# TG 22:6_16:1_18:1

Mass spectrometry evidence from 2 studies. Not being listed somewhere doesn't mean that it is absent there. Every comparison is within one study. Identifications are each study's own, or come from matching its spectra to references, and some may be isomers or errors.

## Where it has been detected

- blood plasma (Homo sapiens): 1 study
- lung (Mus musculus): 1 study
- lung (Mus musculus with Mycobacterium tuberculosis): 1 study